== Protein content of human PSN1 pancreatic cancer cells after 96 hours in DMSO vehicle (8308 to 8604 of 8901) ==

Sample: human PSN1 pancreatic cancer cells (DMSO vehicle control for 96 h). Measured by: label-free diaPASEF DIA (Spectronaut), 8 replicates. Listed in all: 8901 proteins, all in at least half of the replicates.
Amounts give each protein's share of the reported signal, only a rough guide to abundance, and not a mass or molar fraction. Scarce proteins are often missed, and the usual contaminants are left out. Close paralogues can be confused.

{"rank": 8308, "symbol": "ATXN7L3", "amount (ppm)": 4.2}
{"rank": 8309, "symbol": "AFG1L", "amount (ppm)": 4.2}
{"rank": 8310, "symbol": "CCDC32", "amount (ppm)": 4.2}
{"rank": 8311, "symbol": "MTBP", "amount (ppm)": 4.2}
{"rank": 8312, "symbol": "TM7SF2", "amount (ppm)": 4.2}
{"rank": 8313, "symbol": "PADI1", "amount (ppm)": 4.2}
{"rank": 8314, "symbol": "F2RL1", "amount (ppm)": 4.2}
{"rank": 8315, "symbol": "MORC4", "amount (ppm)": 4.2}
{"rank": 8316, "symbol": "GPR65", "amount (ppm)": 4.2}
{"rank": 8317, "symbol": "SLC2A10", "amount (ppm)": 4.2}
{"rank": 8318, "symbol": "HECA", "amount (ppm)": 4.2}
{"rank": 8319, "symbol": "MSANTD7", "amount (ppm)": 4.2}
{"rank": 8320, "symbol": "GAMT", "amount (ppm)": 4.2}
{"rank": 8321, "symbol": "GRAMD2B", "amount (ppm)": 4.1}
{"rank": 8322, "symbol": "GALNT12", "amount (ppm)": 4.1}
{"rank": 8323, "symbol": "LIPT1", "amount (ppm)": 4.1}
{"rank": 8324, "symbol": "ZNF484", "amount (ppm)": 4.1}
{"rank": 8325, "symbol": "KLHL8", "amount (ppm)": 4.1}
{"rank": 8326, "symbol": "ZNF721", "amount (ppm)": 4.1}
{"rank": 8327, "symbol": "HAGHL", "amount (ppm)": 4.1}
{"rank": 8328, "symbol": "ZSCAN26", "amount (ppm)": 4.1}
{"rank": 8329, "symbol": "ZFAT", "amount (ppm)": 4.1}
{"rank": 8330, "symbol": "TEX261", "amount (ppm)": 4.1}
{"rank": 8331, "symbol": "EEF2KMT", "amount (ppm)": 4.1}
{"rank": 8332, "symbol": "PHLDB3", "amount (ppm)": 4.1}
{"rank": 8333, "symbol": "ZNF202", "amount (ppm)": 4.1}
{"rank": 8334, "symbol": "ACSM3", "amount (ppm)": 4.1}
{"rank": 8335, "symbol": "ANTKMT", "amount (ppm)": 4.1}
{"rank": 8336, "symbol": "SCAPER", "amount (ppm)": 4.1}
{"rank": 8337, "symbol": "MIS18BP1", "amount (ppm)": 4.1}
{"rank": 8338, "symbol": "DTL", "amount (ppm)": 4.1}
{"rank": 8339, "symbol": "MFSD4B", "amount (ppm)": 4.1}
{"rank": 8340, "symbol": "DEPDC1", "amount (ppm)": 4.1}
{"rank": 8341, "symbol": "SCMH1", "amount (ppm)": 4.1}
{"rank": 8342, "symbol": "UTP14C", "amount (ppm)": 4.1}
{"rank": 8343, "symbol": "SLC41A2", "amount (ppm)": 4}
{"rank": 8344, "symbol": "C3orf33", "amount (ppm)": 4}
{"rank": 8345, "symbol": "EVL", "amount (ppm)": 4}
{"rank": 8346, "symbol": "SH2D3A", "amount (ppm)": 4}
{"rank": 8347, "symbol": "TNRC6C", "amount (ppm)": 4}
{"rank": 8348, "symbol": "ZKSCAN4", "amount (ppm)": 4}
{"rank": 8349, "symbol": "SOX12", "amount (ppm)": 4}
{"rank": 8350, "symbol": "SNX25", "amount (ppm)": 4}
{"rank": 8351, "symbol": "HELQ", "amount (ppm)": 4}
{"rank": 8352, "symbol": "IFT52", "amount (ppm)": 4}
{"rank": 8353, "symbol": "WHR1", "amount (ppm)": 4}
{"rank": 8354, "symbol": "ZBTB10", "amount (ppm)": 4}
{"rank": 8355, "symbol": "C2CD3", "amount (ppm)": 4}
{"rank": 8356, "symbol": "SLX4", "amount (ppm)": 4}
{"rank": 8357, "symbol": "ZMIZ2", "amount (ppm)": 4}
{"rank": 8358, "symbol": "RASSF3", "amount (ppm)": 3.9}
{"rank": 8359, "symbol": "BLZF1", "amount (ppm)": 3.9}
{"rank": 8360, "symbol": "SHPRH", "amount (ppm)": 3.9}
{"rank": 8361, "symbol": "GTDC1", "amount (ppm)": 3.9}
{"rank": 8362, "symbol": "TMEM63B", "amount (ppm)": 3.9}
{"rank": 8363, "symbol": "HTRA3", "amount (ppm)": 3.9}
{"rank": 8364, "symbol": "AZGP1", "amount (ppm)": 3.9}
{"rank": 8365, "symbol": "P3H2", "amount (ppm)": 3.9}
{"rank": 8366, "symbol": "ZNF320", "amount (ppm)": 3.9}
{"rank": 8367, "symbol": "CEP95", "amount (ppm)": 3.9}
{"rank": 8368, "symbol": "LIPG", "amount (ppm)": 3.9}
{"rank": 8369, "symbol": "RFWD3", "amount (ppm)": 3.9}
{"rank": 8370, "symbol": "PEX2", "amount (ppm)": 3.9}
{"rank": 8371, "symbol": "FBXL17", "amount (ppm)": 3.9}
{"rank": 8372, "symbol": "ADGRG1", "amount (ppm)": 3.9}
{"rank": 8373, "symbol": "HYKK", "amount (ppm)": 3.9}
{"rank": 8374, "symbol": "FZD2", "amount (ppm)": 3.9}
{"rank": 8375, "symbol": "ATP10D", "amount (ppm)": 3.9}
{"rank": 8376, "symbol": "PTPDC1", "amount (ppm)": 3.9}
{"rank": 8377, "symbol": "EIF2AK1", "amount (ppm)": 3.9}
{"rank": 8378, "symbol": "TMEM222", "amount (ppm)": 3.9}
{"rank": 8379, "symbol": "SETD9", "amount (ppm)": 3.9}
{"rank": 8380, "symbol": "ZDHHC12", "amount (ppm)": 3.9}
{"rank": 8381, "symbol": "FGD4", "amount (ppm)": 3.9}
{"rank": 8382, "symbol": "C2orf42", "amount (ppm)": 3.9}
{"rank": 8383, "symbol": "SAMD9L", "amount (ppm)": 3.8}
{"rank": 8384, "symbol": "CARD8", "amount (ppm)": 3.8}
{"rank": 8385, "symbol": "SPHK1", "amount (ppm)": 3.8}
{"rank": 8386, "symbol": "SIX5", "amount (ppm)": 3.8}
{"rank": 8387, "symbol": "TRIM68", "amount (ppm)": 3.8}
{"rank": 8388, "symbol": "ATP2B2", "amount (ppm)": 3.8}
{"rank": 8389, "symbol": "DCBLD1", "amount (ppm)": 3.8}
{"rank": 8390, "symbol": "RASSF2", "amount (ppm)": 3.8}
{"rank": 8391, "symbol": "KCTD14", "amount (ppm)": 3.8}
{"rank": 8392, "symbol": "PLAGL2", "amount (ppm)": 3.8}
{"rank": 8393, "symbol": "HOXA3", "amount (ppm)": 3.8}
{"rank": 8394, "symbol": "DEPDC7", "amount (ppm)": 3.8}
{"rank": 8395, "symbol": "ZNF410", "amount (ppm)": 3.8}
{"rank": 8396, "symbol": "FAM167A", "amount (ppm)": 3.8}
{"rank": 8397, "symbol": "TBC1D14", "amount (ppm)": 3.8}
{"rank": 8398, "symbol": "TEDC1", "amount (ppm)": 3.8}
{"rank": 8399, "symbol": "PPP1R13B", "amount (ppm)": 3.8}
{"rank": 8400, "symbol": "FBXO41", "amount (ppm)": 3.8}
{"rank": 8401, "symbol": "CDC42BPG", "amount (ppm)": 3.8}
{"rank": 8402, "symbol": "POLI", "amount (ppm)": 3.8}
{"rank": 8403, "symbol": "CCSER2", "amount (ppm)": 3.8}
{"rank": 8404, "symbol": "FAM200C", "amount (ppm)": 3.8}
{"rank": 8405, "symbol": "TAF9B", "amount (ppm)": 3.8}
{"rank": 8406, "symbol": "ZMYM6", "amount (ppm)": 3.8}
{"rank": 8407, "symbol": "RIC1", "amount (ppm)": 3.8}
{"rank": 8408, "symbol": "KNL1", "amount (ppm)": 3.8}
{"rank": 8409, "symbol": "TMEM131L", "amount (ppm)": 3.8}
{"rank": 8410, "symbol": "CKMT2", "amount (ppm)": 3.8}
{"rank": 8411, "symbol": "GGT5", "amount (ppm)": 3.7}
{"rank": 8412, "symbol": "GSTT2/GSTT2B", "amount (ppm)": 3.7}
{"rank": 8413, "symbol": "SS18L2", "amount (ppm)": 3.7}
{"rank": 8414, "symbol": "SS18L1", "amount (ppm)": 3.7}
{"rank": 8415, "symbol": "RARA", "amount (ppm)": 3.7}
{"rank": 8416, "symbol": "FHIP2B", "amount (ppm)": 3.7}
{"rank": 8417, "symbol": "PELI2", "amount (ppm)": 3.7}
{"rank": 8418, "symbol": "CYTH3", "amount (ppm)": 3.7}
{"rank": 8419, "symbol": "TRAF3IP1", "amount (ppm)": 3.7}
{"rank": 8420, "symbol": "IGFBP3", "amount (ppm)": 3.7}
{"rank": 8421, "symbol": "RNLS", "amount (ppm)": 3.7}
{"rank": 8422, "symbol": "TAPBPL", "amount (ppm)": 3.7}
{"rank": 8423, "symbol": "ZNF707", "amount (ppm)": 3.7}
{"rank": 8424, "symbol": "PPM1E", "amount (ppm)": 3.7}
{"rank": 8425, "symbol": "MUC4", "amount (ppm)": 3.7}
{"rank": 8426, "symbol": "ZMAT5", "amount (ppm)": 3.7}
{"rank": 8427, "symbol": "CLDN10", "amount (ppm)": 3.7}
{"rank": 8428, "symbol": "ASB7", "amount (ppm)": 3.7}
{"rank": 8429, "symbol": "ZFP62", "amount (ppm)": 3.7}
{"rank": 8430, "symbol": "RAD51B", "amount (ppm)": 3.7}
{"rank": 8431, "symbol": "KIAA0586", "amount (ppm)": 3.7}
{"rank": 8432, "symbol": "H1-7", "amount (ppm)": 3.7}
{"rank": 8433, "symbol": "GPRASP2", "amount (ppm)": 3.7}
{"rank": 8434, "symbol": "TBC1D22B", "amount (ppm)": 3.6}
{"rank": 8435, "symbol": "CLIC3", "amount (ppm)": 3.6}
{"rank": 8436, "symbol": "CDCA5", "amount (ppm)": 3.6}
{"rank": 8437, "symbol": "EPDR1", "amount (ppm)": 3.6}
{"rank": 8438, "symbol": "RHOBTB3", "amount (ppm)": 3.6}
{"rank": 8439, "symbol": "DMTF1", "amount (ppm)": 3.6}
{"rank": 8440, "symbol": "CGRRF1", "amount (ppm)": 3.6}
{"rank": 8441, "symbol": "ZNF776", "amount (ppm)": 3.6}
{"rank": 8442, "symbol": "P3H4", "amount (ppm)": 3.6}
{"rank": 8443, "symbol": "CENPH", "amount (ppm)": 3.6}
{"rank": 8444, "symbol": "ZNF669", "amount (ppm)": 3.6}
{"rank": 8445, "symbol": "MAPK6", "amount (ppm)": 3.6}
{"rank": 8446, "symbol": "TMCO4", "amount (ppm)": 3.6}
{"rank": 8447, "symbol": "TMEM184B", "amount (ppm)": 3.6}
{"rank": 8448, "symbol": "SBNO2", "amount (ppm)": 3.6}
{"rank": 8449, "symbol": "TNKS2", "amount (ppm)": 3.6}
{"rank": 8450, "symbol": "UBXN2A", "amount (ppm)": 3.6}
{"rank": 8451, "symbol": "MASTL", "amount (ppm)": 3.6}
{"rank": 8452, "symbol": "S1PR2", "amount (ppm)": 3.6}
{"rank": 8453, "symbol": "ZNRF2", "amount (ppm)": 3.6}
{"rank": 8454, "symbol": "ZNF16", "amount (ppm)": 3.6}
{"rank": 8455, "symbol": "BBS2", "amount (ppm)": 3.6}
{"rank": 8456, "symbol": "RAB37", "amount (ppm)": 3.6}
{"rank": 8457, "symbol": "SP4", "amount (ppm)": 3.6}
{"rank": 8458, "symbol": "JMJD7", "amount (ppm)": 3.5}
{"rank": 8459, "symbol": "STK40", "amount (ppm)": 3.5}
{"rank": 8460, "symbol": "TCAIM", "amount (ppm)": 3.5}
{"rank": 8461, "symbol": "KDM6B", "amount (ppm)": 3.5}
{"rank": 8462, "symbol": "CLIP4", "amount (ppm)": 3.5}
{"rank": 8463, "symbol": "DYNLT2B", "amount (ppm)": 3.5}
{"rank": 8464, "symbol": "PITX1", "amount (ppm)": 3.5}
{"rank": 8465, "symbol": "KIAA0232", "amount (ppm)": 3.5}
{"rank": 8466, "symbol": "ANKRD26", "amount (ppm)": 3.5}
{"rank": 8467, "symbol": "ZNF616", "amount (ppm)": 3.5}
{"rank": 8468, "symbol": "FBN1", "amount (ppm)": 3.5}
{"rank": 8469, "symbol": "RFXAP", "amount (ppm)": 3.5}
{"rank": 8470, "symbol": "RBAK", "amount (ppm)": 3.5}
{"rank": 8471, "symbol": "ATG14", "amount (ppm)": 3.5}
{"rank": 8472, "symbol": "MGAT5", "amount (ppm)": 3.5}
{"rank": 8473, "symbol": "ANKRD12", "amount (ppm)": 3.5}
{"rank": 8474, "symbol": "KIF18A", "amount (ppm)": 3.5}
{"rank": 8475, "symbol": "LTBP1", "amount (ppm)": 3.5}
{"rank": 8476, "symbol": "TMEM175", "amount (ppm)": 3.5}
{"rank": 8477, "symbol": "RNF168", "amount (ppm)": 3.5}
{"rank": 8478, "symbol": "ENPP1", "amount (ppm)": 3.5}
{"rank": 8479, "symbol": "PSTPIP2", "amount (ppm)": 3.5}
{"rank": 8480, "symbol": "USP53", "amount (ppm)": 3.5}
{"rank": 8481, "symbol": "TMEM134", "amount (ppm)": 3.5}
{"rank": 8482, "symbol": "EDIL3", "amount (ppm)": 3.5}
{"rank": 8483, "symbol": "TMC7", "amount (ppm)": 3.5}
{"rank": 8484, "symbol": "QPCT", "amount (ppm)": 3.5}
{"rank": 8485, "symbol": "ATP8A1", "amount (ppm)": 3.4}
{"rank": 8486, "symbol": "FAM174A", "amount (ppm)": 3.4}
{"rank": 8487, "symbol": "BUB1", "amount (ppm)": 3.4}
{"rank": 8488, "symbol": "STIL", "amount (ppm)": 3.4}
{"rank": 8489, "symbol": "ZDHHC7", "amount (ppm)": 3.4}
{"rank": 8490, "symbol": "PHLPP1", "amount (ppm)": 3.4}
{"rank": 8491, "symbol": "ARHGAP24", "amount (ppm)": 3.4}
{"rank": 8492, "symbol": "GRB7", "amount (ppm)": 3.4}
{"rank": 8493, "symbol": "ADCK5", "amount (ppm)": 3.4}
{"rank": 8494, "symbol": "KIAA0753", "amount (ppm)": 3.4}
{"rank": 8495, "symbol": "CELSR1", "amount (ppm)": 3.4}
{"rank": 8496, "symbol": "ANGPTL2", "amount (ppm)": 3.4}
{"rank": 8497, "symbol": "CCDC77", "amount (ppm)": 3.4}
{"rank": 8498, "symbol": "CKAP2L", "amount (ppm)": 3.4}
{"rank": 8499, "symbol": "THEMIS2", "amount (ppm)": 3.4}
{"rank": 8500, "symbol": "DOCK10", "amount (ppm)": 3.4}
{"rank": 8501, "symbol": "LRIG2", "amount (ppm)": 3.4}
{"rank": 8502, "symbol": "FAAH2", "amount (ppm)": 3.4}
{"rank": 8503, "symbol": "SYS1", "amount (ppm)": 3.4}
{"rank": 8504, "symbol": "RGS3", "amount (ppm)": 3.4}
{"rank": 8505, "symbol": "WDR53", "amount (ppm)": 3.4}
{"rank": 8506, "symbol": "LIPH", "amount (ppm)": 3.4}
{"rank": 8507, "symbol": "RNF6", "amount (ppm)": 3.4}
{"rank": 8508, "symbol": "CCDC82", "amount (ppm)": 3.4}
{"rank": 8509, "symbol": "ZBTB2", "amount (ppm)": 3.4}
{"rank": 8510, "symbol": "CRIM1", "amount (ppm)": 3.3}
{"rank": 8511, "symbol": "ANKRD13B", "amount (ppm)": 3.3}
{"rank": 8512, "symbol": "HABP4", "amount (ppm)": 3.3}
{"rank": 8513, "symbol": "ANO1", "amount (ppm)": 3.3}
{"rank": 8514, "symbol": "TMEM62", "amount (ppm)": 3.3}
{"rank": 8515, "symbol": "MBTPS1", "amount (ppm)": 3.3}
{"rank": 8516, "symbol": "PRICKLE3", "amount (ppm)": 3.3}
{"rank": 8517, "symbol": "HDAC5", "amount (ppm)": 3.3}
{"rank": 8518, "symbol": "TINAGL1", "amount (ppm)": 3.3}
{"rank": 8519, "symbol": "POLM", "amount (ppm)": 3.3}
{"rank": 8520, "symbol": "ANKRD46", "amount (ppm)": 3.3}
{"rank": 8521, "symbol": "ZSWIM3", "amount (ppm)": 3.3}
{"rank": 8522, "symbol": "CYP27B1", "amount (ppm)": 3.3}
{"rank": 8523, "symbol": "SH3RF3", "amount (ppm)": 3.3}
{"rank": 8524, "symbol": "CDC7", "amount (ppm)": 3.3}
{"rank": 8525, "symbol": "ZNF304", "amount (ppm)": 3.3}
{"rank": 8526, "symbol": "DNAAF9", "amount (ppm)": 3.3}
{"rank": 8527, "symbol": "CGN", "amount (ppm)": 3.3}
{"rank": 8528, "symbol": "LNX2", "amount (ppm)": 3.3}
{"rank": 8529, "symbol": "SDR16C5", "amount (ppm)": 3.3}
{"rank": 8530, "symbol": "ARL5B", "amount (ppm)": 3.3}
{"rank": 8531, "symbol": "RBM20", "amount (ppm)": 3.3}
{"rank": 8532, "symbol": "MAP3K1", "amount (ppm)": 3.3}
{"rank": 8533, "symbol": "ZBTB24", "amount (ppm)": 3.2}
{"rank": 8534, "symbol": "TUBB1", "amount (ppm)": 3.2}
{"rank": 8535, "symbol": "DOP1A", "amount (ppm)": 3.2}
{"rank": 8536, "symbol": "EPHX2", "amount (ppm)": 3.2}
{"rank": 8537, "symbol": "ASXL1", "amount (ppm)": 3.2}
{"rank": 8538, "symbol": "ZNF623", "amount (ppm)": 3.2}
{"rank": 8539, "symbol": "MCOLN1", "amount (ppm)": 3.2}
{"rank": 8540, "symbol": "PLXNA4", "amount (ppm)": 3.2}
{"rank": 8541, "symbol": "FRY", "amount (ppm)": 3.2}
{"rank": 8542, "symbol": "NLRC5", "amount (ppm)": 3.2}
{"rank": 8543, "symbol": "SDCBP2", "amount (ppm)": 3.2}
{"rank": 8544, "symbol": "CEACAM1", "amount (ppm)": 3.2}
{"rank": 8545, "symbol": "TCEAL1", "amount (ppm)": 3.2}
{"rank": 8546, "symbol": "SECISBP2", "amount (ppm)": 3.2}
{"rank": 8547, "symbol": "RASGRF2", "amount (ppm)": 3.2}
{"rank": 8548, "symbol": "DNAL1", "amount (ppm)": 3.1}
{"rank": 8549, "symbol": "IP6K2", "amount (ppm)": 3.1}
{"rank": 8550, "symbol": "BAZ2B", "amount (ppm)": 3.1}
{"rank": 8551, "symbol": "ING4", "amount (ppm)": 3.1}
{"rank": 8552, "symbol": "PLEKHG1", "amount (ppm)": 3.1}
{"rank": 8553, "symbol": "CROT", "amount (ppm)": 3.1}
{"rank": 8554, "symbol": "FASTK", "amount (ppm)": 3.1}
{"rank": 8555, "symbol": "RBPMS", "amount (ppm)": 3.1}
{"rank": 8556, "symbol": "CARD6", "amount (ppm)": 3.1}
{"rank": 8557, "symbol": "ZNF445", "amount (ppm)": 3.1}
{"rank": 8558, "symbol": "STOM", "amount (ppm)": 3.1}
{"rank": 8559, "symbol": "DYRK2", "amount (ppm)": 3.1}
{"rank": 8560, "symbol": "PCLAF", "amount (ppm)": 3.1}
{"rank": 8561, "symbol": "ESCO1", "amount (ppm)": 3.1}
{"rank": 8562, "symbol": "EPM2A", "amount (ppm)": 3.1}
{"rank": 8563, "symbol": "ZDHHC8", "amount (ppm)": 3.1}
{"rank": 8564, "symbol": "KLHL25", "amount (ppm)": 3.1}
{"rank": 8565, "symbol": "MACIR", "amount (ppm)": 3.1}
{"rank": 8566, "symbol": "CENPO", "amount (ppm)": 3}
{"rank": 8567, "symbol": "CCDC57", "amount (ppm)": 3}
{"rank": 8568, "symbol": "ANKRD13D", "amount (ppm)": 3}
{"rank": 8569, "symbol": "RLBP1", "amount (ppm)": 3}
{"rank": 8570, "symbol": "CCDC69", "amount (ppm)": 3}
{"rank": 8571, "symbol": "DLL3", "amount (ppm)": 3}
{"rank": 8572, "symbol": "MEX3C", "amount (ppm)": 3}
{"rank": 8573, "symbol": "SKA3", "amount (ppm)": 3}
{"rank": 8574, "symbol": "TP53I11", "amount (ppm)": 3}
{"rank": 8575, "symbol": "PITPNM2", "amount (ppm)": 3}
{"rank": 8576, "symbol": "HGFAC", "amount (ppm)": 3}
{"rank": 8577, "symbol": "ZBTB20", "amount (ppm)": 3}
{"rank": 8578, "symbol": "MLLT10", "amount (ppm)": 3}
{"rank": 8579, "symbol": "SLC2A12", "amount (ppm)": 3}
{"rank": 8580, "symbol": "BMP7", "amount (ppm)": 3}
{"rank": 8581, "symbol": "SH2B2", "amount (ppm)": 3}
{"rank": 8582, "symbol": "FAM83B", "amount (ppm)": 3}
{"rank": 8583, "symbol": "CFAP97", "amount (ppm)": 3}
{"rank": 8584, "symbol": "MPLKIP", "amount (ppm)": 3}
{"rank": 8585, "symbol": "FANCM", "amount (ppm)": 3}
{"rank": 8586, "symbol": "HOXC6", "amount (ppm)": 3}
{"rank": 8587, "symbol": "ABAT", "amount (ppm)": 2.9}
{"rank": 8588, "symbol": "BNIP3L", "amount (ppm)": 2.9}
{"rank": 8589, "symbol": "MT1F", "amount (ppm)": 2.9}
{"rank": 8590, "symbol": "TLR6", "amount (ppm)": 2.9}
{"rank": 8591, "symbol": "TBC1D2", "amount (ppm)": 2.9}
{"rank": 8592, "symbol": "ELFN2", "amount (ppm)": 2.9}
{"rank": 8593, "symbol": "TUBD1", "amount (ppm)": 2.9}
{"rank": 8594, "symbol": "SLC35D2", "amount (ppm)": 2.9}
{"rank": 8595, "symbol": "ZNF142", "amount (ppm)": 2.9}
{"rank": 8596, "symbol": "WWC1", "amount (ppm)": 2.9}
{"rank": 8597, "symbol": "IL1B", "amount (ppm)": 2.9}
{"rank": 8598, "symbol": "OBI1", "amount (ppm)": 2.9}
{"rank": 8599, "symbol": "MREG", "amount (ppm)": 2.9}
{"rank": 8600, "symbol": "PRDM2", "amount (ppm)": 2.9}
{"rank": 8601, "symbol": "AMER1", "amount (ppm)": 2.9}
{"rank": 8602, "symbol": "ZNF251", "amount (ppm)": 2.9}
{"rank": 8603, "symbol": "QPRT", "amount (ppm)": 2.9}
{"rank": 8604, "symbol": "FBXO27", "amount (ppm)": 2.9}